Title: GNG10 (Guanine nucleotide-binding protein G(I)/G(S)/G(O) subunit gamma-10), Homo sapiens [P50151]

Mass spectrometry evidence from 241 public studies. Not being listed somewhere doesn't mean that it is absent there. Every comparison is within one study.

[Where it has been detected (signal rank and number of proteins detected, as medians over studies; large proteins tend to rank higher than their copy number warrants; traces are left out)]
- telencephalic organoids: no. 790 of 5900 (1 study)
- white matter: no. 730 of 3600 (3 studies, 390 to 2000)
- bronchoalveolar lavage fluid: no. 840 of 4600 (1 study)
- blood neutrophils: no. 950 of 4000 (3 studies, 300 to 1100)
- iPSC-derived macrophages: no. 1200 of 6400 (2 studies, 450 to 2000)
- H1975 cells: no. 850 of 3000 (1 study)
- NBL-S cells: no. 1000 of 3900 (1 study)
- OCI-AML3 cells: no. 910 of 2900 (1 study)
- monocyte-derived macrophages: no. 1300 of 5700 (6 studies, 630 to 2400)
- frontal lobe: no. 1000 of 3000 (1 study)
- iPSC-derived cardiomyocyte differentiation culture: no. 1200 of 4400 (1 study)
- substantia nigra: no. 1300 of 5200 (1 study)
- EBC-1 cells: no. 1300 of 5000 (2 studies, 900 to 1800)
- breast: no. 1700 of 7300 (1 study)
- SCC-25 cells: no. 1200 of 3300 (1 study)
- glioblastoma primary cells: no. 1200 of 3200 (1 study)
- jejunal enteroids: no. 1700 of 6700 (1 study)
- high-grade glioma: no. 1500 of 4600 (1 study)
- aortic valve: no. 1400 of 3800 (1 study)
- gingival fibroblasts (Homo sapiens with Human alphaherpesvirus 1): no. 1700 of 5200 (1 study)
- HCC1937 cells: no. 1500 of 4100 (1 study)
- blood platelets: no. 1400 of 3200 (3 studies, 1300 to 2500)
- colorectal cancer organoid cells: no. 1400 of 3000 (1 study)
- HMEC-1 cells: no. 1400 of 3300 (1 study)
- HEK293A cells: no. 1700 of 4400 (1 study)
- MCF-7 cells: no. 1700 of 4600 (16 studies, middle half 1600 to 3400)
- middle temporal gyrus: no. 1500 of 3200 (1 study)
- OCI cells: no. 1400 of 2900 (1 study)
- HSC-6 cells: no. 1500 of 3200 (1 study)
- neural progenitor cells: no. 2400 of 7300 (3 studies, 2300 to 3700)
- cerebral cortex: no. 2100 of 5500 (2 studies, 1800 to 2300)
- amniotic fluid cells: no. 1500 of 2700 (1 study)
- lung adenocarcinoma cells: no. 2400 of 7100 (2 studies, 2100 to 2800)
- glioma stem cells: no. 2100 of 5300 (2 studies)
- MelJuSo cells: no. 2500 of 6700 (1 study)
- premotor cortex: no. 1800 of 3700 (1 study)
- carotid atherosclerotic plaque: no. 2000 of 4400 (1 study)
- CD4+ CAR-T cells: no. 2200 of 5100 (1 study)
- cerebellum: no. 1700 of 3300 (1 study)
- HPAF-II cells: no. 2200 of 4900 (1 study)
- HEK293 cells: no. 2600 of 7000 (10 studies, middle half 2100 to 3800)
- tumor-associated macrophages: no. 2200 of 4700 (2 studies, 1400 to 3000)
- sensorimotor cortex: no. 1800 of 3200 (1 study)
- colorectal tumor: no. 3200 of 10000 (1 study)
- BE(2)-C cells: no. 1900 of 3500 (1 study)
- hippocampus: no. 2100 of 4100 (1 study)
- HCT116 cells: no. 2600 of 6100 (12 studies, middle half 2100 to 3400)
- femoral artery: no. 2000 of 3600 (1 study)
- MRC-5 cells: no. 2000 of 3500 (1 study)
- frontal cortex: no. 2200 of 4100 (3 studies, 640 to 2200)
- Jurkat cells: no. 2900 of 6800 (3 studies, 1800 to 3100)
- enteroids: no. 2700 of 6300 (1 study)
- monocytes: no. 2200 of 3900 (1 study)
- liver: no. 2400 of 4800 (4 studies, 1700 to 2800)
- QBI-293 cells: no. 2900 of 7000 (1 study)
- HPNE cells: no. 2500 of 4900 (1 study)
- kidney: no. 1900 of 2900 (1 study)
- hepatic stellate cells: no. 2900 of 6400 (1 study)
- MCF10A cells: no. 3300 of 7800 (2 studies, 1800 to 4800)
- SK-N-BE(2) cells: no. 3200 of 7600 (1 study)
- MIA PaCa-2 cells: no. 2700 of 5200 (6 studies, 1100 to 3700)
- DLD-1 cells: no. 3600 of 9300 (2 studies, 2200 to 5000)
- double-positive cells: no. 2900 of 5800 (1 study)
- jejunal mucosa: no. 3100 of 6400 (1 study)
- glioblastoma: no. 3500 of 8300 (2 studies, 2600 to 4400)
- 22Rv1 cells: no. 3000 of 6000 (3 studies, 2600 to 3800)
- naive pluripotent stem cells: no. 2500 of 4300 (1 study)
- intestinal epithelial cell monolayers: no. 2900 of 5500 (1 study)
- BT-20 cells: no. 3100 of 6000 (2 studies, 1800 to 4400)
- U2OS cells: no. 3400 of 7100 (2 studies, 2300 to 4400)
- pancreatic tumor: no. 3500 of 7600 (1 study)
- Ewing sarcoma cells: no. 3400 of 7300 (1 study)
- cardiac endothelial cells: no. 3700 of 8400 (1 study)
- liver sinusoidal endothelial cells: no. 3400 of 6800 (1 study)
- AGS cells: no. 3000 of 5300 (3 studies, 2400 to 3300)
- A431 cells: no. 3000 of 5200 (2 studies, 1100 to 4900)
- Capan-2 cells: no. 2900 of 4900 (1 study)
- SiHa cells (Homo sapiens with Human papillomavirus type 16): no. 2600 of 3900 (1 study)
- HEK293T cells: no. 3500 of 7100 (6 studies, 3200 to 4300)
- SW480 cells: no. 3900 of 8800 (2 studies, 1400 to 6400)
- aortic endothelial cells: no. 3900 of 8600 (1 study)
- THP-1 cells: no. 2600 of 3900 (3 studies, 2100 to 3800)
- low-grade serous ovarian carcinoma cell lines: no. 3100 of 5500 (1 study)
- lung endothelial cells: no. 4000 of 8500 (1 study)
- neurons: no. 3300 of 5800 (1 study)
- cultured cancer cells: no. 4000 of 8300 (1 study)
- right atrial appendage: no. 2700 of 3900 (1 study)
- THP-1 macrophages: no. 3200 of 5200 (4 studies, 2800 to 3600)
- trophoblast stem cells: no. 2900 of 4400 (1 study)
- A549 cells: no. 3900 of 7700 (4 studies, 2500 to 5100)
- MV4-11 cells: no. 4100 of 8100 (2 studies, 3800 to 4400)
- OV231 cells: no. 3800 of 7200 (1 study)
- induced hepatocytes: no. 3500 of 5900 (1 study)
- Huh7 cells: no. 4300 of 8600 (4 studies, 1900 to 5200)
- OE33 cells: no. 3400 of 5500 (1 study)
- induced pluripotent stem cells: no. 4300 of 8800 (4 studies, 2500 to 6500)
- hepatocytes: no. 3300 of 5200 (2 studies, 3100 to 3600)
- melanoma: no. 3600 of 6100 (2 studies, 2800 to 4500)
- dermal fibroblasts: no. 3600 of 5900 (1 study)
- kidney endothelial cells: no. 4300 of 8500 (1 study)
- liver endothelial cells: no. 4300 of 8400 (1 study)
- CD8+ CAR-T cells: no. 3800 of 6400 (1 study)
- HAP1 cells: no. 4000 of 7300 (2 studies, 3500 to 4500)
- granulosa cells: no. 3700 of 5700 (1 study)
- HepG2 cells: no. 4500 of 8300 (4 studies, 3700 to 5700)
- pluripotent stem cells: no. 3700 of 5600 (1 study)
- proximal tubular epithelial cells: no. 3900 of 6400 (1 study)
- colon: no. 3700 of 5600 (2 studies, 2900 to 4400)
- brain microvascular endothelial cells: no. 4000 of 6500 (2 studies, 3500 to 4400)
- memory T cells: no. 3700 of 5500 (1 study)
- HT-1080 cells: no. 4600 of 8500 (2 studies, 4000 to 5200)
- aortic smooth muscle cells: no. 3600 of 5300 (1 study)
- K562 cells: no. 4400 of 7700 (2 studies)
- brain endothelial cells: no. 4700 of 8500 (1 study)
- endothelial colony forming cells: no. 4700 of 8300 (1 study)
- ovarian tumor: no. 4500 of 7700 (2 studies, 4000 to 5000)
- prefrontal cortex: no. 4800 of 8500 (1 study)
- blood outgrowth endothelial cells: no. 4700 of 8300 (1 study)
- iPSC-derived cardiac cells: no. 4300 of 6800 (1 study)
- cervical squamous cell carcinoma cells: no. 4200 of 6300 (1 study)
- head and neck squamous cell carcinoma tumor: no. 5100 of 9200 (1 study)
- T-ALL cells: no. 4600 of 7500 (1 study)
- MEG-01 cells: no. 4700 of 7400 (1 study)
- HUVEC: no. 5100 of 8900 (2 studies, 5100 to 5200)
- A549 cells (Homo sapiens with Influenza A virus): no. 5100 of 8600 (1 study)
- SH-SY5Y cells: no. 5300 of 9200 (2 studies, 5000 to 5600)
- lung: no. 5500 of 9800 (2 studies, 5400 to 5600)
- WM239A cells: no. 4800 of 7100 (1 study)
- mesenchymal stem cells: no. 5000 of 7500 (1 study)
- SW1463 cells: no. 5500 of 8600 (1 study)
- colon organoids: no. 5100 of 7500 (1 study)
- 1321N1 cells: no. 6600 of 11000 (1 study)
- SNU-C5 cells (Homo sapiens with Escherichia coli): no. 6200 of 9100 (1 study)
- LS180 cells: no. 6800 of 11000 (1 study)
- SK-MEL-28 cells: no. 6800 of 11000 (1 study)
- MDA-MB-468 cells: no. 7000 of 11000 (1 study)

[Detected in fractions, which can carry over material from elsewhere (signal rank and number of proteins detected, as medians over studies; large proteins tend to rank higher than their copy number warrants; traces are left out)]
- neuroblastoma xenograft, plasma membrane: no. 220 of 4300 (1 study)
- SK-N-BE(2)-C cells, plasma membrane: no. 250 of 4900 (1 study)
- IMR-5 cells, plasma membrane: no. 240 of 4500 (1 study)
- SH-SY5Y cells, plasma membrane: no. 260 of 4600 (1 study)
- NGP cells, plasma membrane: no. 300 of 5500 (1 study)
- Kelly cells, plasma membrane: no. 240 of 3400 (1 study)
- hippocampus, RIPA buffer extract: no. 310 of 4200 (1 study)
- NB-EBC1 cells, plasma membrane: no. 440 of 5000 (1 study)
- ascites, extracellular vesicles: no. 380 of 2900 (1 study)
- glioma cells, extracellular vesicles: no. 240 of 980 (1 study)
- white matter, extracellular vesicles: no. 460 of 3500 (1 study)
- NLF cells, plasma membrane: no. 540 of 4300 (1 study)
- SK-N-AS cells, plasma membrane: no. 580 of 4400 (1 study)
- MDA-MB-231 cells, extracellular vesicles: no. 440 of 2100 (1 study)
- amniotic fluid, extracellular vesicles: no. 430 of 1900 (1 study)
- NBL-S cells, plasma membrane: no. 700 of 4800 (1 study)
- induced pluripotent stem cells, mitochondria-enriched membranes: no. 600 of 3300 (1 study)
- MCF7 cells, membrane and organelle fraction: no. 440 of 1800 (1 study)
- DOK cells, migrasomes: no. 540 of 2300 (1 study)
- hippocampus, lysis buffer extract: no. 780 of 4300 (1 study)
- seminal plasma, extracellular vesicles: no. 600 of 2200 (1 study)
- HCT116 cells, membranes: no. 810 of 3800 (1 study)
- HAP1 cells, mitochondria: no. 800 of 2700 (1 study)
- cerebral cortex, microvessels: no. 1300 of 6100 (1 study)
- angular gyrus, sarkosyl-insoluble fraction: no. 1200 of 4000 (1 study)
- LAPC-4 cells, extracellular vesicles: no. 1400 of 5600 (1 study)

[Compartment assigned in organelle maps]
- plasma membrane: HEK293 cells, THP-1 cells, A549 cells

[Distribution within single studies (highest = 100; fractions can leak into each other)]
- esophagus cancer cell lines 100, prostate cancer cell lines 90, pancreas cancer cell lines 72, central nervous system cancer cell lines 62, down to autonomic ganglia cancer cell lines 12
- COG-LL-402h cells 100, SEM cells 62, RPMI-8402 cells 54, ALL-PO cells 51, down to BE-13 cells 11
- NCI-H1975 cells culture medium 100, NCI-H1437 cells culture medium 16, NCI-H23 cells culture medium 9
- fractions of MDA-MB-231 cells: motile vesicles 100, large extracellular vesicles 88, blebbisomes 80, small extracellular vesicles 45

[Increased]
- human A375 melanoma cells; vemurafenib (24 h) vs untreated: 2.2x (n=3)
- human HEK293T cells; cysteine-free medium vs complete medium (24 h): 1.9x (n=4)
- human HEK293T cells; MLN4924 vs DMSO in complete medium: 2.8x (n=4)
- human HEK293T cells; MLN4924 vs DMSO in cysteine-free medium: 3.1x (n=4)
- human induced pluripotent stem cells 201B7 vs human dermal fibroblasts HDF1388 in culture; iPSC 201B7 vs parental dermal fibroblasts: quantified only in iPSC (n=3)
- human Ff-I01 iPSCs differentiated into hepatocyte-like cells in 2D culture; day 4 of differentiation vs day 0 iPSCs: 2.9x (n=2)
- human Ff-I01 iPSCs differentiated into hepatocyte-like cells in 2D culture; day 7 of differentiation vs day 0 iPSCs: 3.1x (n=3)
- human Ff-I01 iPSCs differentiated into hepatocyte-like cells in 2D culture; day 9 of differentiation vs day 0 iPSCs: 4x (n=3)
- human Ff-I01 iPSCs differentiated into hepatocyte-like cells in 2D culture; day 11 of differentiation vs day 0 iPSCs: 3.5x (n=3); this study has 2 more such comparisons
- human JMSU1 bladder cancer cells; erdafitinib-resistant vs parental: 2.4x (n=3)
- immortalized human KM155C25 skeletal muscle satellite cells; differentiation day 2 (48 h) vs proliferating myoblasts (day -1): 1.5x (n=3)
- immortalized human KM155C25 skeletal muscle satellite cells; differentiation day 3 (72 h) vs proliferating myoblasts (day -1): 1.5x (n=3)
- immortalized human KM155C25 skeletal muscle satellite cells; differentiation day 4 (96 h) vs proliferating myoblasts (day -1): 1.4x (n=3)
- WHO grade I meningioma tumour tissue from patients; formalin-fixed paraffin-embedded vs fresh frozen preservation: 7.2x (n=8)
- human PANC-1 pancreatic cancer cells; PRLX-93936 (500 nM, 10 h) vs DMSO: 1.6x (n=3)
- human ReNcell neural stem cells differentiated into neurons; day 3 vs day 0 of neuronal induction, 2D culture: 1.9x (n=2)
- human ReNcell neural stem cells differentiated into neurons; day 8 vs day 0 of neuronal induction, 2D culture: 2.5x (n=2)
- human ReNcell neural stem cells differentiated into neurons; day 18 vs day 0 of neuronal induction, 2D culture: 2.5x (n=2)
- human U937 promonocytic cells; prostratin vs untreated: 1.3x (n=3)
- human U937 promonocytic cells; DON plus prostratin vs untreated: 1.4x (n=3)

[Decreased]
- purified blood neutrophil granulocytes from humans; chronic granulomatous disease vs healthy: 1.8x (n=5)
- differentiated epithelial cells of human colon organoids grown in vitro vs stem cells of human colon organoids grown in vitro; differentiated cells vs stem cells: 1.7x (n=3)
- human gingival fibroblasts cultured in vitro; HSV-1 infection 36 h vs 0 h: 2x (n=3)
- human gingival fibroblasts cultured in vitro; HSV-1 infection 48 h vs 0 h: 2.1x (n=3)
- human HCT116 cells with auxin-inducible degron-tagged UPF1; auxin-induced UPF1 depletion (24 h) vs DMSO: 1.5x (n=4)
- human HEK293 cells; COX6B1 knockout vs wild type: 3.2x (n=3)
- human HEK293 cells; ATP5F1B knockout vs wild type: 2.5x (n=3)
- human HEK293 cells; SDHA knockout vs control: 1.9x (n=3)
- human HEK293T cells; 10-fold excess cysteine vs complete medium (24 h): 1.8x (n=4)
- CD34-positive hematopoietic stem cells from mobilized peripheral blood of healthy donors, expanded in vitro; 14 days on 2D polystyrene vs day 0: 1.9x (n=4)
- small extracellular vesicles from the supernatant of human iPSC-derived astrocytes; JC polyomavirus infection (day 21) vs mock infection: 1.8x (n=4)
- small extracellular vesicles from the supernatant of human iPSC-derived astrocytes; JC polyomavirus infection (day 28) vs mock infection: 1.9x (n=4)
- human jejunal enteroids derived from adult stem cells; basal-out suspension culture vs Matrigel culture, both in differentiation medium for 6 days: 5.6x (n=4)
- human jejunal enteroids derived from adult stem cells; apical-out suspension culture vs Matrigel culture, both in differentiation medium for 6 days: 5.4x (n=4)
- human MCF7 breast cancer cells; miR-200c knockout vs wild type, both treated with 5 µM doxorubicin for 6 h: 1.5x (n=3)
- human pancreatic ductal adenocarcinoma cells; JWJ-01-306 (5 days) vs DMSO: 1.7x (n=3)
- human pancreatic ductal adenocarcinoma cells; sotorasib plus JWJ-01-306 vs sotorasib alone (5 days): 1.5x (n=3)
- pancreatic cells differentiated in vitro from human embryonic stem cell line HUES8; day 59 duct-like organoids vs day 13 pancreatic progenitors: 1.4x (n=3)
- laser-microdissected cells from formalin-fixed prostate tissue of a patient with signet ring cell carcinoma; signet ring carcinoma cells vs non-cancerous epithelial cells: 2x (n=3)
- human SH-SY5Y neuroblastoma cells; retinoic acid in 3% FBS for 6 days vs undifferentiated: 3x (n=3)
- formalin-fixed paraffin-embedded soft tissue sarcoma tumours from patients; leiomyosarcoma vs undifferentiated pleomorphic sarcoma: 2.5x (n=10)
- intact dorsal forebrain-enriched telencephalic organoids grown from human H9 embryonic stem cells; day 90 vs day 60: 1.5x (n=3)
- human U251 glioblastoma cells under continuous temozolomide treatment; temozolomide for 6 days vs untreated: 2.1x (n=5)
- human U251 glioblastoma cells under continuous temozolomide treatment; temozolomide for 10 days vs untreated: 1.9x (n=5)
- human U251 glioblastoma cells under continuous temozolomide treatment; temozolomide for 13 days vs untreated: 1.5x (n=5)
- human U251 glioblastoma cells under continuous temozolomide treatment; temozolomide for 21 days vs untreated: 1.8x (n=5)

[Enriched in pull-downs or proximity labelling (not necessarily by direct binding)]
- Sec61b pull-downs from human HEK293 cells; wild-type Sec61b pull-down vs control pull-down: quantified only in Sec61b WT (n=2)
- Sec61b pull-downs from human HEK293 cells; wild-type Sec61b pull-down with ER stress-inducing drug vs control pull-down: quantified only in Sec61b WT + drug (n=2)
- anti-galectin-9 immunoprecipitates from human monocyte-derived dendritic cells vs anti-IgG isotype control immunoprecipitates from human monocyte-derived dendritic cells; galectin-9 IP vs isotype IgG IP: quantified only in Gal9 IP (n=3)

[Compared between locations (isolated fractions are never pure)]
- archival FFPE triple-negative breast cancer tissue, laser-microdissected cellular neighborhoods; immune-enriched vs tumor-enriched cellular neighborhood: quantified only in immune-enriched (n=4)
- Homo sapiens cardiac progenitor cells extracellular vesicles; P1 subpopulation vs unfractionated bulk sEVs: 2.3x higher (n=4)
- extracellular vesicles from human MDA-MB-231 breast cancer cells; MoVes vs small EVs: 2x higher (n=3)
- Homo sapiens; hSYN1::dTomato+ neurons vs SOX2::EGFP+ progenitors at day 40: 1.8x lower (n=3)
- Homo sapiens; hSYN1::dTomato+ neurons vs SOX2::EGFP+ progenitors at day 90: 1.9x lower (n=3)
- Homo sapiens; hSYN1::dTomato+ neurons vs SOX2::EGFP+ progenitors at day 120: 1.4x lower (n=3)
- Homo sapiens; SCC-25 cells vs HSC-6 cells: 1.6x higher (n=3)
- laser-microdissected formalin-fixed post-mortem human brain tissue; white matter vs cortex in control brain: 4.5x higher (n=3)

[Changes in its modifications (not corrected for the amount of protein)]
- S3 phosphorylation (P50151): human HaCaT cells; 10% serum (10 min) vs untreated: 48x higher (n=4)